## DNA2 – DNA replication ATP-dependent helicase/nuclease DNA2, Homo sapiens

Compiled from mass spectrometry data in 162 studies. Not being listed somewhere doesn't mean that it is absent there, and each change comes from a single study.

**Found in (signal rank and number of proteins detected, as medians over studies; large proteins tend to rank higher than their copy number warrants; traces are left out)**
* subcutaneous adipose tissue — rank 890 of 3900 (1 study)
* parietal cortex — rank 960 of 3700 (1 study)
* high-grade glioma — rank 1100 of 4600 (1 study)
* aqueous humor — rank 470 of 700 (1 study)
* embryoid bodies — rank 1900 of 9500 (1 study)
* D283 Med cells — rank 1900 of 9600 (1 study)
* occipital cortex — rank 1500 of 3800 (1 study)
* testis — rank 1200 of 2000 (1 study)
* decidua — rank 1200 of 1900 (1 study)
* MCF10A cells — rank 2700 of 8400 (2 studies, 620 to 4800)
* thoracic aorta — rank 2600 of 6800 (1 study)
* A673 cells — rank 2700 of 6300 (1 study)
* U937 cells — rank 3000 of 7300 (1 study)
* low-grade serous ovarian cancer cells — rank 2100 of 3400 (1 study)
* LS174T cells — rank 2900 of 6000 (1 study)
* iPSC-derived cardiac cells — rank 3100 of 6800 (1 study)
* HEK293 Flp-In cells — rank 3500 of 8400 (1 study)
* QBI-293 cells — rank 3200 of 7000 (1 study)
* A375 cells — rank 3300 of 7200 (2 studies, 3100 to 3500)
* A2780 cells — rank 3400 of 7600 (2 studies, 2800 to 4000)
* MCF7 cells — rank 3000 of 5400 (4 studies, 910 to 5100)
* OCI-Ly1 cells — rank 3600 of 7900 (1 study)
* MAST109 cells — rank 3800 of 8700 (1 study)
* RKO cells — rank 3500 of 7000 (1 study)
* induced pluripotent stem cells — rank 3700 of 7900 (10 studies, middle half 2800 to 4600)
* Mast97 cells — rank 4100 of 8700 (1 study)
* lymphoma cell lines — rank 4200 of 9100 (1 study)
* fibroblasts — rank 3800 of 7600 (1 study)
* SNU-C5 cells (Homo sapiens with Escherichia coli) — rank 4200 of 9100 (1 study)
* Caco-2 cells (Homo sapiens with Severe acute respiratory syndrome coronavirus 2) — rank 3800 of 7400 (1 study)
* Caco-2 cells — rank 3800 of 7400 (1 study)
* trophectoderm-like cells — rank 4200 of 8600 (1 study)
* HEK293 cells — rank 4000 of 7900 (10 studies, middle half 3200 to 4500)
* U2OS cells — rank 4100 of 8300 (4 studies, 4000 to 5200)
* K562 cells — rank 3900 of 7200 (10 studies, middle half 3200 to 4300)
* SNU-C5 cells — rank 4100 of 8000 (1 study)
* Flp-In 293 cells — rank 4000 of 7700 (1 study)
* HL-60 cells — rank 3500 of 5900 (1 study)
* HEK293T cells — rank 4000 of 7600 (9 studies, middle half 3900 to 4300)
* SCaBER cells — rank 3400 of 5400 (1 study)
* iPSC-derived cardiomyocytes — rank 3700 of 6200 (3 studies, 3100 to 7300)
* SW620 cells — rank 3800 of 6500 (1 study)
* SH-SY5Y cells — rank 4600 of 9400 (3 studies, 4600 to 5200)
* OPM-2 cells — rank 4300 of 8100 (1 study)
* intestinal organoid monolayers — rank 3800 of 6300 (1 study)
* NALM-6 cells — rank 4300 of 8100 (1 study)
* MDA-MB-231 cells — rank 3800 of 6000 (2 studies, 3700 to 3800)
* intestinal organoid monolayers (Homo sapiens with microbial community) — rank 3900 of 6300 (1 study)
* 2-cell embryo — rank 3800 of 6100 (1 study)
* T-ALL cells — rank 4200 of 7500 (1 study)
* 1321N1 cells — rank 5100 of 11000 (1 study)
* A549 cells — rank 4400 of 8000 (3 studies, 3500 to 5500)
* SK-BR-3 cells — rank 3700 of 5600 (1 study)
* embryonic stem cells — rank 4200 of 7200 (5 studies, 3600 to 5600)
* germinal vesicle oocytes — rank 3900 of 6000 (1 study)
* Calu-3 cells (Homo sapiens with Severe acute respiratory syndrome coronavirus 2) — rank 4400 of 7400 (1 study)
* LP-1 cells — rank 4600 of 8100 (1 study)
* MelJuSo cells — rank 4200 of 6700 (1 study)
* MDA-MB-231-LM2 cells — rank 3900 of 5600 (1 study)
* Calu-3 cells — rank 4500 of 7400 (1 study)
* colorectal tumor — rank 5200 of 10000 (1 study)
* cervical squamous cell carcinoma cells — rank 4200 of 6300 (1 study)
* Flp-In T-REx 293 cells — rank 4800 of 8300 (1 study)
* foreskin fibroblasts — rank 4500 of 7200 (1 study)
* T-REx-293 cells — rank 5000 of 8900 (1 study)
* HCT116 cells — rank 5000 of 8800 (4 studies, 3700 to 5500)
* NCI-H2030 cells — rank 4700 of 7900 (1 study)
* KCNR cells — rank 5000 of 8700 (1 study)
* Huh7 cells (Homo sapiens with SARS coronavirus) — rank 4400 of 6500 (1 study)
* A549-ACE2 cells (Homo sapiens with Severe acute respiratory syndrome coronavirus 2) — rank 4400 of 6300 (1 study)
* 293T cells (Homo sapiens with Severe acute respiratory syndrome coronavirus 2) — rank 4800 of 7600 (1 study)
* ovarian tumor — rank 5200 of 8900 (1 study)
* SW480 cells — rank 5100 of 8500 (1 study)
* 293T cells — rank 4900 of 7600 (1 study)
* HAP1 cells — rank 5000 of 7600 (5 studies, 3100 to 6000)
* HMy2.C1R cells — rank 5100 of 7700 (1 study)
* NB1 cells — rank 5300 of 8300 (2 studies, 4500 to 6200)
* Huh7 cells (Homo sapiens with Severe acute respiratory syndrome coronavirus 2) — rank 5200 of 7600 (1 study)
* HMC3 cells — rank 5400 of 8200 (1 study)
* DLD-1 cells — rank 5900 of 9300 (2 studies, 5700 to 6000)
* A431 cells — rank 5400 of 7900 (1 study)
* prostate cancer cells — rank 6200 of 9600 (1 study)
* MDA-MB-468 cells — rank 6600 of 11000 (1 study)
* LS180 cells — rank 7100 of 11000 (1 study)

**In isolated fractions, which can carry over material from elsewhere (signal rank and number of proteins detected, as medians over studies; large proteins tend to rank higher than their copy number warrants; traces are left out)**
* T47D cells, mitochondria — rank 380 of 2100 (1 study)
* MDA-MB-231 cells, mitochondria — rank 440 of 2100 (1 study)
* MCF-12F cells, mitochondria — rank 570 of 2100 (1 study)
* HEK293T cells, microsomes — rank 1300 of 5600 (1 study)

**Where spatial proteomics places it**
* cytosol, including cytoskeleton (UniProt gives nucleus and mitochondrion) — HCC827 cells, MCF7 cells, NCI-H322 cells
* cytosol (UniProt gives nucleus and mitochondrion) — NCI-H2009 cells, HEK293 cells

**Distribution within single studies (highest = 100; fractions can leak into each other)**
* CAL-51 cells 100, SUM149PT cells 66, MCF7 cells 56, HCC38 cells 55, down to HCC1419 cells 39
* embryonic stem cells 100, embryoid bodies 57, foreskin fibroblasts 46
* embryonic stem cells 100, embryoid bodies 50, foreskin fibroblasts 46
* HPB-ALL cells 100, KARPAS-45 cells 86, MOLT-16 cells 66, MOLT-3 cells 59, down to TALL-104 cells 26
* HEK293T cells 100, U2OS cells 50, HCT116 cells 44, RPE1 cells 42
* fractions of HEK293T cells: microsomes 100, SEC61b-positive ER membrane vesicles 64, whole 45

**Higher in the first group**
* primary B cells isolated from human peripheral blood and cultured | EBV infection (2 days) vs uninfected | 6.4× (n=3)
* primary B cells isolated from human peripheral blood and cultured | EBV infection (4 days) vs uninfected | 22× (n=3)
* primary B cells isolated from human peripheral blood and cultured | EBV infection (7 days) vs uninfected | 19× (n=3)
* primary B cells isolated from human peripheral blood and cultured | EBV infection (14 days) vs uninfected | 21× (n=3)
* primary B cells isolated from human peripheral blood and cultured | EBV infection (28 days) vs uninfected | 12× (n=3)
* human HCT116 cells with auxin-inducible degron-tagged UPF1 | auxin-induced UPF1 depletion (6 h) vs DMSO | 1.6× (n=4)
* human HCT116 cells with auxin-inducible degron-tagged UPF1 | auxin-induced UPF1 depletion (12 h) vs DMSO | 1.6× (n=3)
* human Flp-In T-REx HEK293 cells inducibly expressing V5-FLAG-tagged GCase or empty vector | L444P GCase overexpression vs empty vector | 1.4× (n=2)
* human HEK293T cells | MLN4924 (2 µM, 24 h) vs DMSO | 1.8× (n=3)
* human HT-1080 cells | NCGC-6782 (1 µM, 24 h) vs DMSO | 2.1× (n=4)
* human hTERT-RPE-1 cells synchronised with palbociclib | 6 h (S phase) vs 0 h after release from palbociclib arrest | 1.4× (n=2)
* human hTERT-RPE-1 cells synchronised with palbociclib | 10 h (G2) vs 0 h after release from palbociclib arrest | 1.4× (n=2)
* human induced pluripotent stem cells 201B7 vs human dermal fibroblasts HDF1388 in culture | iPSC 201B7 vs parental dermal fibroblasts | quantified only in iPSC (n=3)
* human iPSC-derived cardiomyocytes | day 60 vs day 5 of maturation, wild type | 2.6× (n=3)
* human iPSC-derived cardiomyocytes | day 60 vs day 5 of maturation, cTnC D65A mutant | 5.4× (n=3)
* early-stage non-small cell lung cancer tumours | large cell neuroendocrine carcinoma vs adenocarcinoma | 1.7× (n=10)

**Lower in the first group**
* human A431 epidermoid carcinoma cells | gefitinib (24 h) vs untreated, both with control siRNA | 1.3× (n=3)
* human A431 epidermoid carcinoma cells | gefitinib (48 h) vs untreated, both with control siRNA | 1.7× (n=3)
* human A431 epidermoid carcinoma cells | gefitinib (48 h) vs untreated, both with BCL6 siRNA | 1.5× (n=3)
* human A673 Ewing sarcoma cells | 3D culture vs 2D adherent culture, control shGFP cells | 1.3× (n=3)
* 10-week cortical organoids differentiated from human induced pluripotent stem cells vs human induced pluripotent stem cells (UCLiOO017-A-1 line) | cortical organoids (IDMA medium) vs undifferentiated iPSCs | quantified only in iPSC (n=3)
* cultured human cells | covalent PIN1 inhibitor CL41 vs DMSO | 1.7× (n=2)
* cultured human cells (FamC set) | Torin vs DMSO | 1.3× (n=4)
* cultured human cells (FamC set) | Torin plus ATR inhibitor vs Torin alone | 1.3× (n=4)
* cultured human cells (FamB set) | Torin plus ATR inhibitor vs Torin alone | 1.6× (n=4)
* embryoid bodies differentiated from human hi12 iPSCs vs human hi12 induced pluripotent stem cells | embryoid bodies vs iPSCs | 1.6× (n=3)
* embryoid bodies differentiated from human H9 embryonic stem cells vs human H9 embryonic stem cells | embryoid body differentiation vs undifferentiated stem cells | 1.8× (n=3)
* embryoid bodies differentiated from human HS980 embryonic stem cells vs human HS980 embryonic stem cells | embryoid body differentiation vs undifferentiated stem cells | 2× (n=3)
* patient-derived GNS166 glioma stem cells cultured as adherent neural stem cell cultures | 5 µM FRB44 vs untreated | 2.2× (n=4)
* human Hap1 cells | chloroquine vs untreated | 1.6× (n=2)
* human Hap1 cells | chloroquine vs untreated, both DDI2 knockout | 1.8× (n=2)
* human HEK293 cells | BI03058451 (1 µM, 24 h) vs DMSO | 1.8× (n=3)
* human HEK293 cells | cycloheximide (100 µg/ml, 24 h) vs DMSO | 1.6× (n=3)
* human HEK293 cells | CC-885 (1 µM, 24 h) vs DMSO | 1.6× (n=3)
* human HEK293 cells | MFN2 knockout vs wild type | 1.6× (n=5)
* human HEK cells with inducible His-tagged SPG7 | doxycycline-induced SPG7 E409Q vs uninduced (DMSO) | 1.6× (n=5)
* human HEK293T cells | chronic heat stress 39 °C for 1 day vs 37 °C, wild type | 2.2× (n=3)
* human HEK293T cells | chronic heat stress 39 °C for 1 day vs 37 °C, Hsp90α knockout | 2.4× (n=3)
* human HEK293T cells | chronic heat stress 39 °C for 4 days vs 37 °C, Hsp90α knockout | 1.8× (n=3)
* human HEK293T cells | chronic heat stress 39 °C for 1 day vs 37 °C, Hsp90β knockout | 2.3× (n=3)
* human HEK293T cells | chronic heat stress 39 °C for 4 days vs 37 °C, Hsp90β knockout | 1.7× (n=3)
* human HT29 colorectal cancer cells | PHD2 and GSTP1 double knockout vs control | 1.9× (n=3)
* proliferative early-passage human IMR90 lung fibroblasts | DMAG-17 (3 days) vs untreated | quantified only in untreated (n=3)
* proliferative early-passage human IMR90 lung fibroblasts | serum starvation (0.01% FBS, 1 day) vs complete medium | quantified only in untreated (n=3)
* proliferative early-passage human IMR90 lung fibroblasts | hydrogen peroxide (2 h, lysed 24 h later) vs untreated | quantified only in untreated (n=3)
* human IMR90 lung fibroblasts | replicative senescence vs proliferative, both treated with 8 uM Bortezomib for 4 h | 1.9× (n=4)
* induced hepatocytes differentiated from human iPSCs in culture vs human induced pluripotent stem cells | induced hepatocytes vs iPSCs, both control | quantified only in iPSC control (n=5)
* human hiPSC-derived Ngn2-induced neurons vs human hiPSCs | Ngn2-induced neurons (18 days) vs hiPSCs | 5.7× (n=2)
* H9 human embryonic stem cells differentiating into induced neurons by NGN2 induction | day 2 vs day 0 of neuronal differentiation | 1.6× (n=2)
* H9 human embryonic stem cells differentiating into induced neurons by NGN2 induction | day 4 vs day 0 of neuronal differentiation | 2.7× (n=2)
* H9 human embryonic stem cells differentiating into induced neurons by NGN2 induction | day 6 vs day 0 of neuronal differentiation | 2.8× (n=2)
* H9 human embryonic stem cells differentiating into induced neurons by NGN2 induction | day 8 vs day 0 of neuronal differentiation | 3.5× (n=2); this study has 2 more such comparisons
* human iPSC-derived cells carrying doxycycline-inducible NGN2, cultured feeder-free | day 14 of neuronal induction vs undifferentiated iPSCs | quantified only in iPSC (n=3)
* human induced pluripotent stem cells differentiated into keratinocytes in culture | day 17 of differentiation vs day 0 | 1.6× (n=5)
* human KOLF2.1J iPSCs differentiated into neurons in culture | day 3 of neuronal differentiation vs undifferentiated iPSCs | 2.7× (n=5)
* human KOLF2.1J iPSCs differentiated into neurons in culture | day 7 of neuronal differentiation vs undifferentiated iPSCs | 13× (n=5)
* human KOLF2.1J iPSCs differentiated into neurons in culture | day 10 of neuronal differentiation vs undifferentiated iPSCs | 43× (n=5)
* human KOLF2.1J iPSCs differentiated into neurons in culture | day 21 of neuronal differentiation vs undifferentiated iPSCs | 12000× (n=5)
* human NGN3-inducible iPSC-derived neurons (NGN3m line) differentiated in culture | day 3 vs day 0 of doxycycline-induced NGN3 differentiation | 2× (n=3)
* human NGN3-inducible iPSC-derived neurons (NGN3m line) differentiated in culture | day 5 vs day 0 of doxycycline-induced NGN3 differentiation | quantified only in Day 0 (n=3)
* human NGN3-inducible iPSC-derived neurons (NGN3m line) differentiated in culture | day 5 vs day 3 of doxycycline-induced NGN3 differentiation | quantified only in Day 3 (n=3)
* human Ff-I01 iPSCs differentiated into hepatocyte-like cells in 2D culture | day 4 of differentiation vs day 0 iPSCs | 3.3× (n=2)
* human Ff-I01 iPSCs differentiated into hepatocyte-like cells in 2D culture | day 7 of differentiation vs day 0 iPSCs | 3.8× (n=3)
* human Ff-I01 iPSCs differentiated into hepatocyte-like cells in 2D culture | day 9 of differentiation vs day 0 iPSCs | 2.9× (n=3)
* human Ff-I01 iPSCs differentiated into hepatocyte-like cells in 2D culture | day 11 of differentiation vs day 0 iPSCs | 7.1× (n=3); this study has 3 more such comparisons
* chronically BRAF-inhibitor adapted human K029A melanoma cells | pitavastatin (24 h) vs DMSO, in LacZ-expressing cells | 1.6× (n=3)
* human K562 chronic myeloid leukemia cells and their imatinib-resistant derivative ImR | imatinib vs untreated in K562 | 1.4× (n=4)
* human LUHMES cells differentiated towards neurons in culture | day 15 of differentiation vs day 0, wild type | quantified only in WT day 0 (n=3)
* human MCF7 breast cancer cells | long-term estrogen-deprived (LTED) vs parental, both serum-starved and unstimulated | 2.8× (n=3)
* human MCF7 breast cancer cells | long-term estrogen-deprived (LTED) cells in their own estrogen-free medium vs parental cells in normal medium | 1.9× (n=3)
* human MCF7 breast cancer cells | tamoxifen-resistant (TAMR) cells with 4-hydroxytamoxifen vs parental cells in normal medium | 2.2× (n=3)
* human MCF7 breast cancer cells | long-term estrogen deprivation vs parental regular medium | 1.5× (n=3)
* human MDA-MB-231 breast cancer cells | palbociclib (7 days) vs DMSO, in serum-containing medium | 1.7× (n=2)
* human MIA PaCa-2 pancreatic cancer cells | JPH203 vs untreated | 2× (n=3)
* human MM.1S multiple myeloma cells | palbociclib (24 h) vs DMSO | 2× (n=2)
* human MM.1S multiple myeloma cells | YKL-06-102 (24 h) vs DMSO | 1.8× (n=2)
* human MM.1S multiple myeloma cells | E14 (1 µM, 18 h) vs DMSO | 4.3× (n=4)
* human NB1 neuroblastoma cells | ALKAL2 with lorlatinib vs ALKAL2 alone, 24 h | 1.6× (n=2)
* human NCI-H1944 lung adenocarcinoma cells | IFN-γ (48 h) vs no IFN-γ, both with negative control siRNA | 1.4× (n=3)
* human NCI-H1944 lung adenocarcinoma cells | IFN-γ (48 h) vs no IFN-γ, both with PTP4A1 siRNA | 1.6× (n=3)
* human PANC-1 pancreatic cancer cells | RMC-7977 (24 h) vs DMSO | 2.2× (n=3)
* human PANC-1 pancreatic cancer cells | RMC-7977 (168 h) vs DMSO | 3.2× (n=3)
* human pancreatic ductal adenocarcinoma cells | sotorasib plus JWJ-01-306 vs sotorasib alone (5 days) | 4.7× (n=3)
* human PaTu-8902 pancreatic cancer cells | 500 nM brequinar (7 days) vs DMSO | 1.8× (n=3)
* human PaTu-8902 pancreatic cancer cells | 5 uM brequinar (7 days) vs DMSO | 2.4× (n=3)
* human PaTu-8988T pancreatic cancer cells | 5 uM brequinar (24 h) vs DMSO | 2.9× (n=3)
* human PC3 cells | compound T (48 h) vs DMSO | quantified only in PC3 DMSO (n=3)
* human ReNcell neural stem cells differentiated into neurons | day 8 vs day 0 of neuronal induction, 2D culture | 1.5× (n=2)
* human ReNcell neural stem cells differentiated into neurons | day 8 vs day 0 of neuronal induction, 3D culture | 1.7× (n=2)
* human SH-SY5Y neuroblastoma cells | differentiation for 10 days vs undifferentiated, wild type | quantified only in WT undifferentiated (n=3)
* human SW1222 colorectal cancer cells | hypoxia vs normoxia, both at pH 6.4 | 5.3× (n=3)
* human SW1222 colorectal cancer cells | acidic pH 6.4 vs pH 7.4, both in hypoxia | 5.1× (n=3)
* human U1 promonocytic cells latently infected with HIV-1 | DON vs untreated | 1.5× (n=3)
* human U251 glioblastoma cells under continuous temozolomide treatment | temozolomide for 6 days vs untreated | 1.6× (n=5)
* human U251 glioblastoma cells under continuous temozolomide treatment | temozolomide for 13 days vs untreated | 1.5× (n=5)
* human U937 promonocytic cells | DON vs untreated | 1.7× (n=3)

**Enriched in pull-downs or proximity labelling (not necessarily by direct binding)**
* anti-FLAG pull-downs from human 293FT cells | FLAG-SPSB1 pull-down vs empty vector pull-down | quantified only in SPSB1 bait (n=4)
* anti-FLAG pull-downs from human BT-12 atypical teratoid rhabdoid tumor cells | 3xFLAG-AMBRA1 pull-down vs 3xFLAG alone, both with pevonedistat | quantified only in BT12 AMBRA1 inhibitor (n=5)
* anti-FLAG pull-downs from human BT-16 atypical teratoid rhabdoid tumor cells | 3xFLAG-AMBRA1 pull-down vs 3xFLAG alone, both with pevonedistat | 3.7× (n=5)
* anti-FLAG pull-downs from human CHLA-266 atypical teratoid rhabdoid tumor cells | 3xFLAG-AMBRA1 pull-down vs 3xFLAG alone, both with pevonedistat | 4.9× (n=5)
* streptavidin pull-downs of biotinylated proteins from human cells with doxycycline-inducible TurboID fusions | RAF1 catalytic domain-TurboID vs GFP-TurboID, both in full medium | 3.8× (n=3)
* streptavidin pull-downs of biotinylated proteins from human cells with doxycycline-inducible TurboID fusions | RAF1 catalytic domain-TurboID vs GFP-TurboID, both serum starved for 20 h | 4.5× (n=3)
* streptavidin pull-downs of biotinylated proteins from human cells with doxycycline-inducible TurboID fusions | RAF1 catalytic domain-TurboID vs GFP-TurboID, both amino acid starved for 30 min | 3.9× (n=3)
* chromatin immunoprecipitates from doxycycline-induced human H9-TCF7L1 embryonic stem cells | anti-FLAG (FLAG-TCF7L1) pull-down vs IgG control | 14× (n=3)
* anti-GFP pull-downs from human HEK293 cells | GFP-NRBP1 pull-down vs wild-type cells (no GFP), both treated with 0.5 M sorbitol for 30 min | 2× (n=5, technical repeats)
* streptavidin pull-downs from human HEK293T cells transiently expressing BirA* fusion proteins | BirA*-PHF21A pull-down vs BirA*-NLS | quantified only in PHF21A bait (n=3)
* streptavidin-bead pull-downs from human HEK293T cell lysate | nucleosome pull-down vs empty beads | 12× (n=3)
* streptavidin-bead pull-downs from human HEK293T cell lysate | chromatosome (unmodified H1.2) pull-down vs empty beads | 8.4× (n=3)
* anti-FLAG pull-downs from human HEK293T cells | FLAG-USP19 pull-down vs FLAG-MXRA8 pull-down | 2.5× (n=4)
* anti-FLAG pull-downs from human Huh7 cells expressing FLAG-tagged dengue virus envelope protein | wild-type envelope pull-down vs control pull-down | quantified only in Huh7 WT E (n=3)
* anti-FLAG pull-downs from human Huh7 cells expressing FLAG-tagged dengue virus envelope protein | E273T envelope pull-down vs control pull-down | quantified only in Huh7 E273T (n=3)

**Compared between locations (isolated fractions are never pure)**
* Homo sapiens | foreskin fibroblasts vs H9 embryonic stem cells | 2.2× lower (n=3)
* Homo sapiens | foreskin fibroblasts vs HS980 embryonic stem cells | 2.2× lower (n=3)
* human HEK293T cells expressing cleavable epitope-tagged SEC61b | microsomes vs cell lysate | 2.1× higher (n=3)
* Homo sapiens | HT-29 cells vs iPSCs | 2.3× lower (n=3)